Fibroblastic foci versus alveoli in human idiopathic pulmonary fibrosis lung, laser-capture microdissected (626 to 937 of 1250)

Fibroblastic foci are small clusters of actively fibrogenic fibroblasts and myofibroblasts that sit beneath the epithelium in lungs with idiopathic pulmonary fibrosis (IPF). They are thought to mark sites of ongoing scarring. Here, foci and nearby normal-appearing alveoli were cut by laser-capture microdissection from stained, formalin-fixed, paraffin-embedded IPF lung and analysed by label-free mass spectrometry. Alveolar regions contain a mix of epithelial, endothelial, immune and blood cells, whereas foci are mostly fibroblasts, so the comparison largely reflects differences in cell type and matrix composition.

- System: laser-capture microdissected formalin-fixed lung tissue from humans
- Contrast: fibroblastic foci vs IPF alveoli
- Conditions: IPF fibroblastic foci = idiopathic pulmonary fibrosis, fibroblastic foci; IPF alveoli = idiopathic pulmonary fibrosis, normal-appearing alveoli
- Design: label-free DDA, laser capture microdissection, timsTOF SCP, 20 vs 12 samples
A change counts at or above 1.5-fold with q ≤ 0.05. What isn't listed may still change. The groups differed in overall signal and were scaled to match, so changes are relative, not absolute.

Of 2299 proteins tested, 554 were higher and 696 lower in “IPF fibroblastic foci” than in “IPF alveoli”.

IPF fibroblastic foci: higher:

| gene | protein id | factor | consistent replicates |
| --- | --- | --- | --- |
| CPVL | Q9H3G5 | 2.5x | 17/20 |
| DSTN | P60981 | 2.5x | 20/20 |
| QARS1 | P47897 | 2.5x | 20/20 |
| YARS1 | P54577 | 2.5x | 20/20 |
| ORM1 | P02763 | 2.5x | 17/20 |
| HNRNPUL1 | Q9BUJ2 | 2.5x | 18/20 |
| CCDC6 | Q16204 | 2.5x | 14/14 |
| COPG1 | Q9Y678 | 2.5x | 18/20 |
| C4B | P0C0L5 | 2.5x | 20/20 |
| AP2B1 | P63010 | 2.5x | 20/20 |
| PITPNA | Q00169 | 2.5x | 19/20 |
| ELOB | Q15370 | 2.5x | 20/20 |
| PABPC4 | Q13310 | 2.4x | 19/20 |
| RPLP2 | P05387 | 2.4x | 20/20 |
| HMGB2 | P26583 | 2.4x | 20/20 |
| LRP1 | Q07954 | 2.4x | 20/20 |
| PSMD6 | Q15008 | 2.4x | 20/20 |
| BDH2 | Q9BUT1 | 2.4x | 20/20 |
| COPB1 | P53618 | 2.4x | 20/20 |
| LIMA1 | Q9UHB6 | 2.4x | 17/20 |
| PEBP1 | P30086 | 2.4x | 20/20 |
| APOA4 | P06727 | 2.4x | 18/20 |
| CKAP4 | Q07065 | 2.4x | 20/20 |
| SEC13 | P55735 | 2.4x | 20/20 |
| IMMT | Q16891 | 2.4x | 20/20 |
| MTDH | Q86UE4 | 2.4x | 20/20 |
| GNA11 | P29992 | 2.4x | 20/20 |
| MAPRE1 | Q15691 | 2.4x | 20/20 |
| TUBB2B | Q9BVA1 | 2.4x | 19/20 |
| PTPRC | P08575 | 2.4x | 18/20 |
| MFGE8 | Q08431 | 2.3x | 18/20 |
| PFDN1 | O60925 | 2.3x | 20/20 |
| MAOB | P27338 | 2.3x | 19/20 |
| RPS24 | P62847 | 2.3x | 18/20 |
| NUCKS1 | Q9H1E3 | 2.3x | 20/20 |
| GARS1 | P41250 | 2.3x | 19/20 |
| RPN2 | P04844 | 2.3x | 20/20 |
| MAP4 | P27816 | 2.3x | 20/20 |
| CFL2 | Q9Y281 | 2.3x | 18/20 |
| IDH3B | O43837 | 2.3x | 18/19 |
| RPL9 | P32969 | 2.3x | 20/20 |
| ATP2A2 | P16615 | 2.3x | 20/20 |
| P4HB | P07237 | 2.3x | 20/20 |
| C1S | P09871 | 2.3x | 19/20 |
| PSMD4 | P55036 | 2.3x | 19/20 |
| SEPTIN11 | Q9NVA2 | 2.3x | 20/20 |
| U2AF1 | Q01081 | 2.2x | 19/19 |
| KNG1 | P01042 | 2.2x | 19/20 |
| ETF1 | P62495 | 2.2x | 17/20 |
| TPM4 | P67936 | 2.2x | 20/20 |
| HSPG2 | P98160 | 2.2x | 20/20 |
| PAK2 | Q13177 | 2.2x | 19/20 |
| SERPIND1 | P05546 | 2.2x | 17/20 |
| RPS11 | P62280 | 2.2x | 20/20 |
| HRG | P04196 | 2.2x | 19/20 |
| TXNL1 | O43396 | 2.2x | 20/20 |
| GSTM3 | P21266 | 2.2x | 20/20 |
| C1QBP | Q07021 | 2.2x | 18/20 |
| KLC1 | Q07866 | 2.2x | 20/20 |
| BTF3L4 | Q96K17 | 2.2x | 20/20 |
| CCDC47 | Q96A33 | 2.2x | 13/15 |
| MTHFD1 | P11586 | 2.2x | 20/20 |
| IGHV3-72 | A0A0B4J1Y9 | 2.2x | 17/20 |
| TMED9 | Q9BVK6 | 2.2x | 19/20 |
| PCNP | Q8WW12 | 2.2x | 19/20 |
| LNPK | Q9C0E8 | 2.1x | 20/20 |
| RPL35 | P42766 | 2.1x | 20/20 |
| IDE | P14735 | 2.1x | 18/20 |
| HPX | P02790 | 2.1x | 18/20 |
| PLIN3 | O60664 | 2.1x | 20/20 |
| CORO1B | Q9BR76 | 2.1x | 20/20 |
| C1QA | P02745 | 2.1x | 18/20 |
| IST1 | P53990 | 2.1x | 20/20 |
| SLC35B2 | Q8TB61 | 2.1x | 14/15 |
| VCL | P18206 | 2.1x | 20/20 |
| CNN2 | Q99439 | 2.1x | 20/20 |
| ARPC2 | O15144 | 2.1x | 20/20 |
| TTR | P02766 | 2.1x | 18/20 |
| PDIA4 | P13667 | 2.1x | 20/20 |
| PFN2 | P35080 | 2.1x | 19/20 |
| TGM2 | P21980 | 2.1x | 18/20 |
| RAB27A | P51159 | 2.1x | 20/20 |
| TMED7 | Q9Y3B3 | 2.1x | 20/20 |
| KTN1 | Q86UP2 | 2.1x | 20/20 |
| APOA2 | P02652 | 2.1x | 17/20 |
| ANXA6 | P08133 | 2.1x | 20/20 |
| RPS10 | P46783 | 2.1x | 19/20 |
| ELN | P15502 | 2.1x | 18/20 |
| TXNDC5 | Q8NBS9 | 2.1x | 20/20 |
| CANX | P27824 | 2.1x | 20/20 |
| PDAP1 | Q13442 | 2.1x | 18/20 |
| APCS | P02743 | 2.1x | 16/20 |
| ARPC1A | Q92747 | 2.1x | 18/20 |
| XPO1 | O14980 | 2.1x | 19/20 |
| PLS3 | P13797 | 2.1x | 19/20 |
| ANP32A | P39687 | 2x | 19/20 |
| TF | P02787 | 2x | 18/20 |
| SLPI | P03973 | 2x | 16/19 |
| COL21A1 | Q96P44 | 2x | 20/20 |
| RPL19 | P84098 | 2x | 20/20 |
| PLG | P00747 | 2x | 19/20 |
| PGM1 | P36871 | 2x | 20/20 |
| LDHA | P00338 | 2x | 20/20 |
| FHL1 | Q13642 | 2x | 17/20 |
| RSU1 | Q15404 | 2x | 20/20 |
| IGLC3 | P0DOY3 | 2x | 16/20 |
| SERBP1 | Q8NC51 | 2x | 20/20 |
| RPS6 | P62753 | 2x | 20/20 |
| UFL1 | O94874 | 2x | 19/20 |
| NANS | Q9NR45 | 2x | 17/18 |
| TWF1 | Q12792 | 2x | 20/20 |
| RTCB | Q9Y3I0 | 2x | 20/20 |
| CCT5 | P48643 | 2x | 20/20 |
| ST13 | P50502 | 2x | 20/20 |
| CAMK2D | Q13557 | 2x | 19/20 |
| SKP1 | P63208 | 2x | 20/20 |
| EIF5A | P63241 | 2x | 20/20 |
| BLVRA | P53004 | 2x | 20/20 |
| GPAA1 | O43292 | 2x | 9/11 |
| RELA | Q04206 | 2x | 17/20 |
| SOD2 | P04179 | 2x | 20/20 |
| CYB5B | O43169 | 2x | 20/20 |
| LRRFIP1 | Q32MZ4 | 2x | 19/20 |
| PSMC3 | P17980 | 2x | 19/20 |
| GPX4 | P36969 | 2x | 19/19 |
| FAM120A | Q9NZB2 | 1.9x | 19/20 |
| STXBP1 | P61764 | 1.9x | 18/20 |
| ACTL6A | O96019 | 1.9x | 19/20 |
| CAST | P20810 | 1.9x | 20/20 |
| CD99 | P14209 | 1.9x | 19/20 |
| AIFM1 | O95831 | 1.9x | 20/20 |
| ARF4 | P18085 | 1.9x | 20/20 |
| PSAP | P07602 | 1.9x | 20/20 |
| CCT7 | Q99832 | 1.9x | 20/20 |
| PFKM | P08237 | 1.9x | 18/20 |
| RP2 | O75695 | 1.9x | 20/20 |
| CALM1 | P0DP23 | 1.9x | 20/20 |
| UBA2 | Q9UBT2 | 1.9x | 18/19 |
| CCT6A | P40227 | 1.9x | 20/20 |
| SSR1 | P43307 | 1.9x | 20/20 |
| GPI | P06744 | 1.9x | 20/20 |
| LMAN2 | Q12907 | 1.9x | 20/20 |
| ATP5PB | P24539 | 1.9x | 19/20 |
| PACSIN2 | Q9UNF0 | 1.9x | 19/20 |
| SNX2 | O60749 | 1.9x | 20/20 |
| SLC25A12 | O75746 | 1.9x | 19/20 |
| HP1BP3 | Q5SSJ5 | 1.9x | 19/20 |
| DDX1 | Q92499 | 1.9x | 20/20 |
| MDH1 | P40925 | 1.9x | 20/20 |
| CACYBP | Q9HB71 | 1.9x | 17/20 |
| ILK | Q13418 | 1.9x | 20/20 |
| RPS15 | P62841 | 1.8x | 16/20 |
| RRBP1 | Q9P2E9 | 1.8x | 18/20 |
| IGKC | P01834 | 1.8x | 18/20 |
| TBCA | O75347 | 1.8x | 20/20 |
| PGAM5 | Q96HS1 | 1.8x | 17/20 |

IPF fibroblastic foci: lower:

| gene | accession | factor | consistent replicates |
| --- | --- | --- | --- |
| PRPSAP2 | O60256 | 2.9x | 3/3 |
| CLPTM1 | O96005 | 2.9x | 8/8 |
| FN3KRP | Q9HA64 | 2.9x | 2/2 |
| DSP | P15924 | 2.9x | 18/20 |
| TYMP | P19971 | 2.9x | 20/20 |
| FBP1 | P09467 | 2.9x | 20/20 |
| DNAAF1 | Q8NEP3 | 2.8x | 10/10 |
| ATP6V1H | Q9UI12 | 2.8x | 16/16 |
| A2ML1 | A8K2U0 | 2.8x | 16/20 |
| FABP5 | Q01469 | 2.8x | 19/20 |
| UBR4 | Q5T4S7 | 2.8x | 17/17 |
| ALOX5 | P09917 | 2.8x | 14/14 |
| CPA4 | Q9UI42 | 2.8x | 19/20 |
| NAPSA | O96009 | 2.8x | 19/20 |
| PNP | P00491 | 2.8x | 19/20 |
| LY6D | Q14210 | 2.8x | 18/20 |
| ALAD | P13716 | 2.8x | 18/20 |
| VAMP8 | Q9BV40 | 2.8x | 19/20 |
| MAVS | Q7Z434 | 2.8x | 5/5 |
| ITPR3 | Q14573 | 2.8x | 18/18 |
| DNM1L | O00429 | 2.8x | 19/19 |
| PURB | Q96QR8 | 2.8x | 19/19 |
| FKBP15 | Q5T1M5 | 2.8x | 7/7 |
| NPTN | Q9Y639 | 2.8x | 20/20 |
| RRM2B | Q7LG56 | 2.8x | 12/12 |
| ERAP2 | Q6P179 | 2.8x | 13/13 |
| TOLLIP | Q9H0E2 | 2.7x | 19/20 |
| SPTLC1 | O15269 | 2.7x | 9/9 |
| RALGAPA2 | Q2PPJ7 | 2.7x | 18/20 |
| GNS | P15586 | 2.7x | 11/15 |
| PPM1F | P49593 | 2.7x | 19/20 |
| PON2 | Q15165 | 2.7x | 12/12 |
| NUMB | P49757 | 2.7x | 16/16 |
| GIPC1 | O14908 | 2.7x | 11/11 |
| MAP2 | P11137 | 2.7x | 10/10 |
| CAMP | P49913 | 2.7x | 16/20 |
| MTARC2 | Q969Z3 | 2.7x | 15/15 |
| ACAT2 | Q9BWD1 | 2.7x | 20/20 |
| SUMF2 | Q8NBJ7 | 2.7x | 20/20 |
| RDH14 | Q9HBH5 | 2.7x | 15/15 |
| PECAM1 | P16284 | 2.7x | 20/20 |
| CUTA | O60888 | 2.7x | 10/10 |
| CPT1A | P50416 | 2.7x | 20/20 |
| GAS2L2 | Q8NHY3 | 2.7x | 16/16 |
| M6PR | P20645 | 2.7x | 7/7 |
| OXSR1 | O95747 | 2.6x | 20/20 |
| ADRM1 | Q16186 | 2.6x | 8/8 |
| POR | P16435 | 2.6x | 20/20 |
| CTSV | O60911 | 2.6x | 18/20 |
| EIF6 | P56537 | 2.6x | 18/19 |
| STOM | P27105 | 2.6x | 20/20 |
| ZG16B | Q96DA0 | 2.6x | 15/19 |
| HS1BP3 | Q53T59 | 2.6x | 7/7 |
| NCF4 | Q15080 | 2.6x | 15/15 |
| NIPSNAP2 | O75323 | 2.6x | 20/20 |
| MCU | Q8NE86 | 2.5x | 19/19 |
| RPS28 | P62857 | 2.5x | 20/20 |
| NHLRC2 | Q8NBF2 | 2.5x | 4/4 |
| BLMH | Q13867 | 2.5x | 19/20 |
| IGKV2-24 | A0A0C4DH68 | 2.5x | 19/20 |
| LAMP2 | P13473 | 2.5x | 19/19 |
| PPP4C | P60510 | 2.5x | 14/15 |
| WARS1 | P23381 | 2.5x | 20/20 |
| RNASE7 | Q9H1E1 | 2.5x | 17/20 |
| AZU1 | P20160 | 2.5x | 17/19 |
| SNRPN | P63162 | 2.5x | 19/20 |
| HNRNPA1 | P09651 | 2.5x | 20/20 |
| PARP9 | Q8IXQ6 | 2.5x | 5/5 |
| SCGB2A2 | Q13296 | 2.5x | 18/19 |
| HINT3 | Q9NQE9 | 2.5x | 8/8 |
| PPL | O60437 | 2.5x | 18/20 |
| CD14 | P08571 | 2.5x | 17/17 |
| APOO | Q9BUR5 | 2.5x | 17/17 |
| SNAPIN | O95295 | 2.5x | 11/11 |
| PSMA6 | P60900 | 2.5x | 19/20 |
| ME1 | P48163 | 2.5x | 19/20 |
| SMARCC2 | Q8TAQ2 | 2.5x | 18/18 |
| DNAJB2 | P25686 | 2.5x | 19/19 |
| DYSF | O75923 | 2.4x | 17/19 |
| MACF1 | Q9UPN3 | 2.4x | 18/20 |
| SQOR | Q9Y6N5 | 2.4x | 20/20 |
| VAMP3 | Q15836 | 2.4x | 20/20 |
| YAP1 | P46937 | 2.4x | 15/15 |
| MAPK14 | Q16539 | 2.4x | 12/12 |
| HMGN4 | O00479 | 2.4x | 8/8 |
| LPCAT3 | Q6P1A2 | 2.4x | 10/10 |
| CA2 | P00918 | 2.4x | 19/20 |
| ABLIM1 | O14639 | 2.4x | 9/9 |
| SORT1 | Q99523 | 2.4x | 14/14 |
| PCBD1 | P61457 | 2.4x | 20/20 |
| TMX4 | Q9H1E5 | 2.4x | 13/13 |
| CHMP3 | Q9Y3E7 | 2.4x | 18/18 |
| FKBP8 | Q14318 | 2.4x | 17/17 |
| IFIT2 | P09913 | 2.4x | 8/8 |
| H4C1 | P62805 | 2.4x | 20/20 |
| RAB3D | O95716 | 2.4x | 20/20 |
| HSDL2 | Q6YN16 | 2.4x | 20/20 |
| TOMM20 | Q15388 | 2.3x | 20/20 |
| NIPSNAP1 | Q9BPW8 | 2.3x | 20/20 |
| RRAGB | Q5VZM2 | 2.3x | 20/20 |
| IGHA2 | P01877 | 2.3x | 19/20 |
| DDX6 | P26196 | 2.3x | 19/19 |
| SHTN1 | A0MZ66 | 2.3x | 9/9 |
| HBG1 | P69891 | 2.3x | 15/20 |
| PHB1 | P35232 | 2.3x | 20/20 |
| SYPL1 | Q16563 | 2.3x | 19/20 |
| LGALSL | Q3ZCW2 | 2.3x | 10/11 |
| THUMPD1 | Q9NXG2 | 2.3x | 16/16 |
| PSMB1 | P20618 | 2.3x | 20/20 |
| CTSZ | Q9UBR2 | 2.3x | 20/20 |
| SRM | P19623 | 2.3x | 14/14 |
| PNPLA6 | Q8IY17 | 2.3x | 5/5 |
| PSMB2 | P49721 | 2.3x | 20/20 |
| ATP5MF | P56134 | 2.3x | 17/17 |
| HEXA | P06865 | 2.3x | 20/20 |
| FAH | P16930 | 2.3x | 20/20 |
| COMT | P21964 | 2.3x | 19/20 |
| NIT2 | Q9NQR4 | 2.3x | 18/18 |
| IVD | P26440 | 2.3x | 18/19 |
| GOLGA4 | Q13439 | 2.3x | 18/20 |
| FARP1 | Q9Y4F1 | 2.3x | 19/19 |
| CAPNS2 | Q96L46 | 2.3x | 10/13 |
| SSPN | Q14714 | 2.3x | 18/19 |
| RHOT1 | Q8IXI2 | 2.2x | 10/10 |
| TRA2B | P62995 | 2.2x | 20/20 |
| KLK5 | Q9Y337 | 2.2x | 15/17 |
| MTCH1 | Q9NZJ7 | 2.2x | 20/20 |
| ZMPSTE24 | O75844 | 2.2x | 20/20 |
| TRA2A | Q13595 | 2.2x | 19/20 |
| APEH | P13798 | 2.2x | 19/20 |
| CISD2 | Q8N5K1 | 2.2x | 14/15 |
| WASF2 | Q9Y6W5 | 2.2x | 17/17 |
| NES | P48681 | 2.2x | 19/20 |
| CTSD | P07339 | 2.2x | 19/20 |
| AQP1 | P29972 | 2.2x | 18/19 |
| PSMB8 | P28062 | 2.2x | 20/20 |
| MAT2A | P31153 | 2.2x | 20/20 |
| EMC8 | O43402 | 2.2x | 8/8 |
| SRC | P12931 | 2.2x | 19/20 |
| FLOT2 | Q14254 | 2.2x | 20/20 |
| USP7 | Q93009 | 2.2x | 18/18 |
| PSMA3 | P25788 | 2.2x | 19/20 |
| H2AC11 | P0C0S8 | 2.2x | 20/20 |
| QDPR | P09417 | 2.2x | 20/20 |
| RAB21 | Q9UL25 | 2.2x | 20/20 |
| CPSF7 | Q8N684 | 2.2x | 18/18 |
| MAP4K3 | Q8IVH8 | 2.2x | 10/11 |
| PLOD3 | O60568 | 2.2x | 17/18 |
| GGH | Q92820 | 2.2x | 18/20 |
| AIP | O00170 | 2.2x | 18/18 |
| MRPL38 | Q96DV4 | 2.2x | 13/13 |
| MAOA | P21397 | 2.2x | 20/20 |
| ELOC | Q15369 | 2.2x | 8/8 |
| GNPDA1 | P46926 | 2.1x | 20/20 |
| SNRPD3 | P62318 | 2.1x | 20/20 |
| CCS | O14618 | 2.1x | 13/13 |